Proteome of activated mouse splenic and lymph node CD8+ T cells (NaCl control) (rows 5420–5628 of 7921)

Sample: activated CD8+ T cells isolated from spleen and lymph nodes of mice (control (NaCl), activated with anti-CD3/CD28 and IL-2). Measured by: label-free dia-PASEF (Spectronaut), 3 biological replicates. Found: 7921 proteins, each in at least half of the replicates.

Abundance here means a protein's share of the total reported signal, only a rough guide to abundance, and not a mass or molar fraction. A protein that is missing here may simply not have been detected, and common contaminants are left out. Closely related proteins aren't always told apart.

gene	accession	description	share (ppm)
COA4	Q8BT51	Cytochrome c oxidase assembly factor 4 homolog, mitochondrial	13
Epc1	Q8C9X6	Enhancer of polycomb homolog 1	13
Wdr90	Q6ZPG2	WD repeat-containing protein 90	13
Csnk1g1	Q8BTH8	Casein kinase I isoform gamma-1	13
Mapk7	Q9WVS8	Mitogen-activated protein kinase 7	13
Tnfsf14	Q9QYH9	Tumor necrosis factor ligand superfamily member 14	13
Pnp2	Q9D8C9	Purine nucleoside phosphorylase	13
A630001G21Rik	Q3UTB2	RIKEN cDNA A630001G21 gene	13
Mbd1	Q9Z2E2	Methyl-CpG-binding domain protein 1	13
Prdm2	A2A7B5	PR domain-containing 2, with ZNF domain	13
Igf2bp1	O88477	Insulin-like growth factor 2 mRNA-binding protein 1	13
Dym	Q8CHY3	Dymeclin	12
Topors	Q80Z37	E3 ubiquitin-protein ligase Topors	12
Itfg1	Q99KW9	T-cell immunomodulatory protein	12
Tab2	Q99K90	TGF-beta-activated kinase 1 and MAP3K7-binding protein 2	12
Sord	Q64442	Sorbitol dehydrogenase	12
A0A286MPP5	A0A286MPP5	Tumor necrosis factor alpha-induced protein 3	12
Ss18l2	Q9D174	SS18-like protein 2	12
Pon2	Q62086	Serum paraoxonase/arylesterase 2	12
Dus1l	Q8C2P3	tRNA-dihydrouridine(16/17) synthase [NAD(P)(+)]-like	12
Stx11	Q3U5V8	Syntaxin-11	12
Ccdc127	Q3TC33	Coiled-coil domain-containing protein 127	12
Lipt1	Q8VCM4	Lipoyl amidotransferase LIPT1, mitochondrial	12
Scd2	P13011	Stearoyl-CoA desaturase 2	12
Glrx2	Q923X4	Glutaredoxin-2, mitochondrial	12
Fars2	Q99M01	Phenylalanine--tRNA ligase, mitochondrial	12
Vav3	Q9R0C8	Guanine nucleotide exchange factor VAV3	12
Mettl21A	Q9CQL0	Protein N-lysine methyltransferase METTL21A	12
Lpcat4	Q6NVG1	Lysophospholipid acyltransferase LPCAT4	12
Aplf	Q9D842	Aprataxin and PNK-like factor	12
Smg6	P61406	Telomerase-binding protein EST1A	12
Ghitm	Q91VC9	Growth hormone-inducible transmembrane protein	12
Tmem131	O70472	Transmembrane protein 131	12
Taf11	Q99JX1	Transcription initiation factor TFIID subunit 11	12
Aff3	P51827	AF4/FMR2 family member 3	12
Pgrmc2	Q80UU9	Membrane-associated progesterone receptor component 2	12
Zfpm1	O35615	Zinc finger protein ZFPM1	12
Tex2	Q6ZPJ0	Testis-expressed protein 2	12
Erf	P70459	ETS domain-containing transcription factor ERF	12
Taf1	Q80UV9	Transcription initiation factor TFIID subunit 1	12
Rbm48	Q8K2X2	RNA-binding protein 48	12
E2f3	O35261	Transcription factor E2F3	12
Ankrd50	F7BE84	Ankyrin repeat domain 50	12
Ttc13	A0A1L1SSC7	Tetratricopeptide repeat domain 13	12
Metap1d	Q9CPW9	Methionine aminopeptidase 1D, mitochondrial	12
Ndufaf6	A2AIL4	NADH dehydrogenase (ubiquinone) complex I, assembly factor 6	12
Kif21b	Q9QXL1	Kinesin-like protein KIF21B	12
Dtl	Q3TLR7	Denticleless protein homolog	12
Abhd17b	Q7M759	Alpha/beta hydrolase domain-containing protein 17B	12
Trappc6a	Q78XR0	Trafficking protein particle complex subunit 6A	12
Gpatch1	Q9DBM1	G patch domain-containing protein 1	12
Zmynd11	Q8R5C8	Zinc finger MYND domain-containing protein 11	12
Tsc1	Q9EP53	Hamartin	12
Lipe	P54310	Hormone-sensitive lipase	12
Top3a	O70157	DNA topoisomerase 3-alpha	12
Mrpl35	Q9CQL6	Large ribosomal subunit protein bL35m	12
Macrod1	Q922B1	ADP-ribose glycohydrolase MACROD1	12
Q80X32	Q80X32	UPF0461 protein C5orf24 homolog	12
Fam76a	Q922G2	Protein FAM76A	12
Tusc2	Q9WVF8	Tumor suppressor candidate 2	12
Cenpu	Q8C4M7	Centromere protein U	12
Mfn1	Q811U4	Mitofusin-1	12
Flnc	Q8VHX6	Filamin-C	12
Guf1	Q8C3X4	Translation factor Guf1, mitochondrial	12
Arhgap18	Q8K0Q5	Rho GTPase-activating protein 18	12
Acox1	Q9R0H0	Peroxisomal acyl-coenzyme A oxidase 1	12
Lin52	Q8CD94	Protein lin-52 homolog	12
Wdr45	Q91VM3	WD repeat domain phosphoinositide-interacting protein 4	12
Q8BGC1	Q8BGC1	UPF0489 protein C5orf22 homolog	12
Cep57	Q8CEE0	Centrosomal protein of 57 kDa	12
Wdr20	Q3ULP2	Uncharacterized protein	12
Twsg1	Q9EP52	Twisted gastrulation protein homolog 1	12
Parl	Q5XJY4	Presenilin-associated rhomboid-like protein, mitochondrial	12
Panx1	Q9JIP4	Pannexin-1	12
Slfn9	B1ARD6	Schlafen family member 9	12
Bphl	Q8R164	Serine hydrolase BPHL	12
Leng1	Q9DB98	Leukocyte receptor cluster member 1 homolog	12
Atad5	Z4YKQ9	ATPase family AAA domain-containing protein 5	12
Rbm12b1	Q80YR9	RNA-binding protein 12B-A	12
Hsd17b11	Q9EQ06	Estradiol 17-beta-dehydrogenase 11	12
Gtpbp2	Q3UJK4	GTP-binding protein 2	12
Gid4	Q9CPY6	Glucose-induced degradation protein 4 homolog	12
Atp2c1	Q80XR2	Calcium-transporting ATPase type 2C member 1	12
Baz2a	A0A1W2P6X9	Bromodomain adjacent to zinc finger domain protein 2A	12
Slc25a51	Q5HZI9	Mitochondrial nicotinamide adenine dinucleotide transporter SLC25A51	12
Ppox	P51175	Protoporphyrinogen oxidase	12
Plagl2	Q925T4	PLAGL2	12
Wls	Q6DID7	Protein wntless homolog	12
Wasl	Q91YD9	Actin nucleation-promoting factor WASL	12
Gvin-ps7	Q8C9P2	Uncharacterized protein	12
Tmem259	Q8CIV2	Membralin	12
Ppp1r13b	Q62415	Apoptosis-stimulating of p53 protein 1	12
Ctla4	P09793	Cytotoxic T-lymphocyte protein 4	12
Cenph	Q9QYM8	Centromere protein H	12
Qpctl	Q8BH73	Glutaminyl-peptide cyclotransferase-like protein	12
Cdan1	Q8CC12	Codanin-1	12
Flot1	O08917	Flotillin-1	12
Rere	Q80TZ9	Arginine-glutamic acid dipeptide repeats protein	12
Jmjd7	P0C872	Bifunctional peptidase and (3S)-lysyl hydroxylase Jmjd7	12
Exoc5	Q3TPX4	Exocyst complex component 5	12
Snx18	Q8C788	Sorting nexin	12
Dgkh	A0A2I3BQ48	Diacylglycerol kinase	12
Q9CQ90	Q9CQ90	Uncharacterized protein C9orf85 homolog	12
Sin3b	Q62141	Paired amphipathic helix protein Sin3b	12
1810030O07Rik	Q8C5K5	Uncharacterized protein CXorf38 homolog	12
Chid1	Q922Q9	Chitinase domain-containing protein 1	12
Inpp5f	Q8CDA1	Phosphatidylinositide phosphatase SAC2	12
Sla	Q60898	Src-like-adapter	12
Ehhadh	Q9DBM2	Peroxisomal bifunctional enzyme	12
Fbxo11	Q7TPD1	F-box only protein 11	12
Camsap2	Q8C1B1	Calmodulin-regulated spectrin-associated protein 2	12
Gcc1	Q9D4H2	GRIP and coiled-coil domain-containing protein 1	12
Sec24d	Q6NXL1	Sec24-related gene family, member D (S. cerevisiae)	12
Skil	Q60665	Ski-like protein	12
Tnip2	Q99JG7	TNFAIP3-interacting protein 2	12
Ddb2	Q99J79	DNA damage-binding protein 2	12
Ifitm2	Q99J93	Interferon-induced transmembrane protein 2	12
Rxrb	P28704	Retinoic acid receptor RXR-beta	12
Slc25a1	Q8JZU2	Tricarboxylate transport protein, mitochondrial	12
Arid5a	Q3U108	AT-rich interactive domain-containing protein 5A	12
Itga6	Q61739	Integrin alpha-6	12
Gm29094	F6Q785	Predicted gene 29094	12
Rhof	Q8BYP3	Rho-related GTP-binding protein RhoF	12
Cpeb4	Q7TN98	Cytoplasmic polyadenylation element-binding protein 4	12
Ndufb8	Q9D6J5	NADH dehydrogenase [ubiquinone] 1 beta subcomplex subunit 8, mitochondrial	12
Rictor	Q6QI06	Rapamycin-insensitive companion of mTOR	12
Naga	Q9QWR8	Alpha-N-acetylgalactosaminidase	12
Nme3	Q9WV85	Nucleoside diphosphate kinase 3	12
Rpusd4	Q9CWX4	Pseudouridylate synthase RPUSD4, mitochondrial	12
Osbpl7	A2A716	Oxysterol-binding protein	12
Zc3hav1l	Q8BFR1	Zinc finger CCCH-type antiviral protein 1-like	12
Lysmd1	Q9D0E3	LysM and putative peptidoglycan-binding domain-containing protein 1	12
Kctd10	Q922M3	BTB/POZ domain-containing adapter for CUL3-mediated RhoA degradation protein 3	12
Kiaa2013	Q91X21	Uncharacterized protein KIAA2013	12
Trappc9	Q3U0M1	Trafficking protein particle complex subunit 9	12
Jmjd1c	Q69ZK6	Probable JmjC domain-containing histone demethylation protein 2C	12
Sap30l	Q5SQF8	Histone deacetylase complex subunit SAP30L	12
Man1b1	A2AJ15	Endoplasmic reticulum mannosyl-oligosaccharide 1,2-alpha-mannosidase	12
Oxr1	Q4KMM3	Oxidation resistance protein 1	12
Mpg	Q04841	DNA-3-methyladenine glycosylase	12
Ift25	Q9D6H2	Intraflagellar transport protein 25 homolog	12
Cux1	P53564	Homeobox protein cut-like 1	12
Atp8b4	A2ANX3	Phospholipid-transporting ATPase	12
Crem	D3YXV5	cAMP-responsive element modulator	12
Fads2	Q9Z0R9	Acyl-CoA 6-desaturase	12
Tmem30a	Q8VEK0	Cell cycle control protein 50A	12
Recql	Q9Z129	ATP-dependent DNA helicase Q1	12
Tusc3	Q8BTV1	Dolichyl-diphosphooligosaccharide--protein glycosyltransferase subunit TUSC3	12
Pecr	Q99MZ7	Peroxisomal trans-2-enoyl-CoA reductase	12
Arrb1	Q8BWG8	Beta-arrestin-1	12
Gng10	Q9CXP8	Guanine nucleotide-binding protein G(I)/G(S)/G(O) subunit gamma-10	12
Ipo13	Q8K0C1	Importin-13	12
Phip	Q8VDD9	PH-interacting protein	12
Ly6c2	P0CW03	Lymphocyte antigen 6C2	12
S100pbp	Q9D5K4	S100P-binding protein	12
Lgalsl	Q8VED9	Galectin-related protein	12
Tyw3	Q8BSA9	tRNA wybutosine-synthesizing protein 3 homolog	12
Phf20l1	Q8CCJ9	PHD finger protein 20-like protein 1	12
Cst7	O89098	Cystatin-F	12
Pxk	Q8BX57	PX domain-containing protein kinase-like protein	12
Brpf1	B2RRD7	Peregrin	12
Prr14	Q7TPN9	Proline-rich protein 14	12
Ets2	P15037	Protein C-ets-2	12
Sp3	O70494	Transcription factor Sp3	12
Sfi1	Q3UZY0	Protein SFI1 homolog	12
Nbas	E9Q411	Neuroblastoma-amplified sequence	12
Engase	Q8BX80	Cytosolic endo-beta-N-acetylglucosaminidase	12
Rybp	Q8CCI5	RING1 and YY1-binding protein	12
Glyctk	A0A0R4J1H2	Glycerate kinase	12
Appbp2	Q9DAX9	Amyloid protein-binding protein 2	12
Tsc2	A0A2I3BPP1	Tuberin	12
Tyw1	Q8BJM7	S-adenosyl-L-methionine-dependent tRNA 4-demethylwyosine synthase TYW1	12
Mettl18	Q9CZ09	Histidine protein methyltransferase 1 homolog	12
Ckap4	Q8BMK4	Cytoskeleton-associated protein 4	12
Smim12	Q78RX3	Small integral membrane protein 12	12
Gzma	P11032	Granzyme A	12
Khnyn	Q80U38	Protein KHNYN	12
Gosr2	O35166	Golgi SNAP receptor complex member 2	12
Acot6	Q32Q92	Acyl-coenzyme A thioesterase 6	12
Relch	E9QM90	RAB11-binding protein RELCH	12
Mtbp	Q8BJS8	Mdm2-binding protein	12
Snrnp35	Q9D384	U11/U12 small nuclear ribonucleoprotein 35 kDa protein	12
Rce1	P57791	CAAX prenyl protease 2	12
Gch1	Q05915	GTP cyclohydrolase 1	12
Sec14l1	A8Y5H7	SEC14-like protein 1	12
Cox20	Q9D7J4	Cytochrome c oxidase assembly protein COX20, mitochondrial	12
Zscan26	Q5RJ54	Zinc finger and SCAN domain-containing protein 26	11
Magt1	Q9CQY5	Dolichyl-diphosphooligosaccharide--protein glycosyltransferase subunit MAGT1	11
Borcs6	Q9D6W8	BLOC-1-related complex subunit 6	11
Mpc1	P63030	Mitochondrial pyruvate carrier 1	11
Fkbpl	O35450	FK506-binding protein-like	11
Hmgcr	Q01237	3-hydroxy-3-methylglutaryl-coenzyme A reductase	11
Rhot1	Q8BG51	Mitochondrial Rho GTPase 1	11
Mis18a	Q9CZJ6	Protein Mis18-alpha	11
Atp9b	P98195	Probable phospholipid-transporting ATPase IIB	11
Usp37	A0A0R4J2D0	Ubiquitin carboxyl-terminal hydrolase	11
Prorp	Q8JZY4	Mitochondrial ribonuclease P catalytic subunit	11
Zdhhc21	Q9D270	Palmitoyltransferase ZDHHC21	11
Il1rap	Q61730	Interleukin-1 receptor accessory protein	11
Fbh1	Q8K2I9	F-box DNA helicase 1	11
Map3k4	O08648	Mitogen-activated protein kinase kinase kinase 4	11
Sac3d1	A6H687	SAC3 domain-containing protein 1	11
Ect2	Q07139	Protein ECT2	11
Pik3cg	Q9JHG7	Phosphatidylinositol 4,5-bisphosphate 3-kinase catalytic subunit gamma isoform	11
Bcdin3d	Q91YP1	RNA 5'-monophosphate methyltransferase	11
Shprh	Q7TPQ3	E3 ubiquitin-protein ligase SHPRH	11
Arsb	P50429	Arylsulfatase B	11
Epsti1	Q8VDI1	Epithelial-stromal interaction protein 1	11
Cog8	Q9JJA2	Conserved oligomeric Golgi complex subunit 8	11